# ECM14 (Inactive metallocarboxypeptidase ECM14), Saccharomyces cerevisiae [P38836]

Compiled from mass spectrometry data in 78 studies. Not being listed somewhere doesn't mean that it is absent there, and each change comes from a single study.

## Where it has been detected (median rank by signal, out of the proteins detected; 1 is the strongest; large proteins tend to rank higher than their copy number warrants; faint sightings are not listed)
meiotic cells	rank 680 of 2600 (1 study)
cultured cells	rank 1100 of 3200 (68 studies, middle half 880 to 1600)
colonies	rank 1100 of 2500 (1 study)

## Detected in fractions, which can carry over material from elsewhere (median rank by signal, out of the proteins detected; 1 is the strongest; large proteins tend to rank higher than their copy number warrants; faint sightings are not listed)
cultured cells, nucleus	rank 280 of 3400 (1 study)
cultured cells, vacuoles	rank 270 of 1600 (4 studies, 220 to 600)
cultured cells, 6,000 g pellet	rank 610 of 4000 (1 study)
cultured cells, soluble fraction	rank 630 of 2700 (1 study)
cultured cells, 12,000 g pellet	rank 770 of 3600 (1 study)
cultured cells, 1,000 g pellet	rank 840 of 3900 (1 study)
cultured cells, 24,000 g pellet	rank 790 of 3400 (1 study)
cultured cells, 3,000 g pellet	rank 940 of 3900 (1 study)
cultured cells, 78,000 g pellet	rank 840 of 2800 (1 study)

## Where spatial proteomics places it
vacuole	yeast cells

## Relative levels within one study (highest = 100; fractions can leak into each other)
fractions of cultured cells: ER membranes, Rtn1 immunoisolation 100, whole 88, crude membranes 68, carbonate-washed membranes 24
fractions of cultured cells: 6,000 g pellet 100, 1,000 g pellet 72, 3,000 g pellet 67, 12,000 g pellet 57, down to 78,000 g pellet 32

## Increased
psr1 psr2 double deletion vs wild type [Saccharomyces cerevisiae P1 strain colonies grown 4 days on GMA medium]: 1.5× (n=3)
42 °C for 60 min vs 25 °C, Hsf1-depleted Msn2/4-deleted cells [Saccharomyces cerevisiae cells]: 1.9× (n=3)
Hsf1 depletion with Msn2/Msn4 deletion vs wild type, at 42 °C for 60 min [Saccharomyces cerevisiae cells]: 1.9× (n=3)
10 h vs 0 h in sporulation medium [diploid SK1 budding yeast cells]: 1.6× (n=3)

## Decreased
glycerol-evolved clones vs parental strain, grown in the glycerol evolution medium [diploid wine yeast Saccharomyces cerevisiae cultures grown in the glycerol evolution medium (glycerol, phenylalanine, threonine)]: 1.7× (n=3)

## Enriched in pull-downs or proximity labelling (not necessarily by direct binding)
Pab1-TAP pull-down vs total extract [TAP-tag purifications from Saccharomyces cerevisiae cells vs total protein extract of Saccharomyces cerevisiae cells]: 6.2× (n=3)
His-Hsc82 pull-down vs untagged strain pull-down [cobalt-affinity pull-downs from UV-irradiated Saccharomyces cerevisiae W303 cells]: 2.6× (n=3)